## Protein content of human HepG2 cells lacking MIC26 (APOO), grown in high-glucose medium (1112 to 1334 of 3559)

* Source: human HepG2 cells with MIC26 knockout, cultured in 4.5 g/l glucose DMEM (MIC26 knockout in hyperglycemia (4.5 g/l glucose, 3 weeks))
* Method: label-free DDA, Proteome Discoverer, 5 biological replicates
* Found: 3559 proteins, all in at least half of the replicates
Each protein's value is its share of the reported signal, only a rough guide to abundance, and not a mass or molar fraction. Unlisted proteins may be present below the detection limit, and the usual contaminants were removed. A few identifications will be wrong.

rank	symbol	amount (ppm)	seen_in
1112	LSM12	88	5/5
1113	NDUFS6	88	5/5
1114	MRPL46	88	5/5
1115	PLPBP	88	5/5
1116	GFM1	87	5/5
1117	EARS2	87	5/5
1118	PDCD6	87	5/5
1119	ABCE1	87	5/5
1120	CALM3	87	5/5
1121	TMCO1	87	5/5
1122	MT-CO2	87	5/5
1123	CTSC	87	5/5
1124	NDUFV2	87	5/5
1125	AKAP1	87	5/5
1126	SQOR	87	5/5
1127	MRPL1	87	5/5
1128	IPO5	86	5/5
1129	SSR1	86	5/5
1130	PDAP1	86	5/5
1131	NAMPT	86	5/5
1132	IGSF1	86	5/5
1133	IKBIP	85	5/5
1134	CSNK2B	85	5/5
1135	TYMP	85	5/5
1136	SCAMP3	85	5/5
1137	HLA-A	85	5/5
1138	SEPTIN7	85	5/5
1139	RANBP3	84	5/5
1140	NOP58	84	5/5
1141	ZYX	84	5/5
1142	PAWR	84	5/5
1143	COPB1	84	5/5
1144	TPP2	84	5/5
1145	LAMB1	84	5/5
1146	MRE11	84	5/5
1147	NOMO2	84	5/5
1148	NUP50	83	5/5
1149	DCTN2	83	5/5
1150	NACA	83	5/5
1151	TXNL1	83	5/5
1152	PSMB4	83	5/5
1153	SERPINA3	83	5/5
1154	MRPL12	83	5/5
1155	SNX2	83	5/5
1156	MTHFS	83	5/5
1157	NSDHL	83	5/5
1158	HMGA1	83	5/5
1159	PSMD4	83	5/5
1160	SCO2	83	5/5
1161	ENPP1	83	5/5
1162	PCCA	83	5/5
1163	CDK11B	83	5/5
1164	MRPL24	82	5/5
1165	NAGPA	82	5/5
1166	HTRA2	82	5/5
1167	MLEC	82	5/5
1168	MRPS28	82	5/5
1169	ARPC1B	82	5/5
1170	ATAD3B	82	5/5
1171	ARID1A	82	5/5
1172	NDUFB11	82	5/5
1173	FAH	82	5/5
1174	PSMD8	82	5/5
1175	MIX23	82	5/5
1176	PRMT5	82	5/5
1177	ETF1	81	5/5
1178	PSMA3	81	5/5
1179	CEBPZ	81	5/5
1180	NOL6	81	5/5
1181	GGH	81	5/5
1182	RPL18A	81	5/5
1183	MRPL17	80	5/5
1184	YWHAG	80	5/5
1185	FTCD	80	5/5
1186	DRG1	80	5/5
1187	PSME2	80	5/5
1188	OGFR	80	5/5
1189	PSMD6	80	5/5
1190	ANP32E	80	5/5
1191	HRAS	79	5/5
1192	CRAT	79	5/5
1193	RCN1	79	5/5
1194	TUBB2A	79	5/5
1195	MAGOH	79	5/5
1196	IRS1	79	5/5
1197	LAMTOR1	79	5/5
1198	BOLA2	78	5/5
1199	CHMP1B	78	5/5
1200	EXOSC10	78	5/5
1201	HEXB	78	5/5
1202	GSTA2	78	5/5
1203	EBP	78	5/5
1204	MCCC1	78	5/5
1205	MAP4K4	78	5/5
1206	SH3BGRL3	78	5/5
1207	C2orf72	78	5/5
1208	GTF2F2	77	5/5
1209	ZCCHC8	77	5/5
1210	ACTR1A	77	5/5
1211	CBS	77	5/5
1212	COPE	77	5/5
1213	FKBP2	77	5/5
1214	DHX30	76	5/5
1215	EIF2S2	76	5/5
1216	PTGES2	76	5/5
1217	PRPF3	76	5/5
1218	UBQLN1	76	5/5
1219	PRXL2A	75	5/5
1220	FKBP10	75	5/5
1221	ROCK2	75	5/5
1222	NOP16	75	5/5
1223	MRPL37	75	5/5
1224	WDR5	75	5/5
1225	CSTB	75	5/5
1226	SNRPB	75	5/5
1227	MRPS34	74	5/5
1228	CPSF2	74	5/5
1229	EIF3E	74	5/5
1230	GGCX	74	5/5
1231	ZMPSTE24	74	5/5
1232	HACD2	73	5/5
1233	EHBP1	73	5/5
1234	DPP4	73	5/5
1235	MCM3	73	5/5
1236	MAPK3	73	5/5
1237	MPDU1	73	5/5
1238	SERPINB1	73	5/5
1239	SPATS2L	72	5/5
1240	SUPT5H	72	5/5
1241	SEC16A	72	5/5
1242	SF3A2	72	5/5
1243	G3BP2	72	5/5
1244	MVD	72	5/5
1245	RAB5B	72	5/5
1246	DDX19A	72	5/5
1247	ATL2	72	5/5
1248	PITRM1	72	5/5
1249	PLOD3	72	5/5
1250	SRP68	72	5/5
1251	PEX14	72	5/5
1252	LUC7L2	72	5/5
1253	ARFGAP3	72	5/5
1254	IK	71	5/5
1255	GLRX5	71	5/5
1256	GTF2F1	71	5/5
1257	GCDH	71	5/5
1258	TMEM43	71	5/5
1259	UBXN4	71	5/5
1260	PPP1R12A	71	5/5
1261	CXADR	71	5/5
1262	RAD50	71	5/5
1263	YARS2	70	5/5
1264	AGRN	70	5/5
1265	ZC3H14	70	5/5
1266	STT3A	70	5/5
1267	ADD1	70	5/5
1268	PSME1	70	5/5
1269	RBM10	70	5/5
1270	RAB10	70	5/5
1271	EPB41	70	5/5
1272	H2AX	70	5/5
1273	ENOPH1	69	5/5
1274	PLRG1	69	5/5
1275	TSFM	69	5/5
1276	COX6A1	69	4/5
1277	AIFM2	69	5/5
1278	SURF4	69	5/5
1279	UBE2M	69	5/5
1280	ATP5MF	69	5/5
1281	UTP18	69	5/5
1282	ACADS	69	5/5
1283	PPT1	69	5/5
1284	LRP1	69	5/5
1285	SPCS2	68	5/5
1286	AP1B1	68	5/5
1287	TWF2	68	5/5
1288	PEPD	68	5/5
1289	IST1	68	5/5
1290	HPD	67	5/5
1291	PSMA4	67	5/5
1292	YLPM1	67	5/5
1293	SERBP1	67	5/5
1294	TOM1	67	5/5
1295	GNAS	67	5/5
1296	KLC4	67	5/5
1297	IBA57	66	5/5
1298	NAT10	66	5/5
1299	RPL35A	66	5/5
1300	MPHOSPH10	66	5/5
1301	ISOC1	66	5/5
1302	SULT1A4	66	5/5
1303	SEC23IP	66	5/5
1304	WRNIP1	65	5/5
1305	PSMA6	65	5/5
1306	RAVER1	65	5/5
1307	CLU	65	5/5
1308	CISD1	65	5/5
1309	DBN1	65	5/5
1310	LGALS3BP	65	5/5
1311	POLDIP2	65	5/5
1312	SCFD1	65	5/5
1313	MRPL23	65	5/5
1314	CTPS1	65	5/5
1315	MTPN	64	5/5
1316	PRKCA	64	5/5
1317	ETHE1	64	5/5
1318	LARP1	64	5/5
1319	NDUFS5	64	5/5
1320	INHBE	64	5/5
1321	MMAB	64	5/5
1322	PKP2	64	5/5
1323	IDH3B	64	5/5
1324	POLR2E	64	5/5
1325	DNAJC11	64	5/5
1326	CORO1B	64	5/5
1327	NDUFB9	64	5/5
1328	CYFIP1	64	5/5
1329	CAPN7	64	5/5
1330	MRPL11	64	5/5
1331	EXOSC3	63	5/5
1332	LSM3	63	5/5
1333	NDUFB4	63	5/5
1334	PLOD2	63	5/5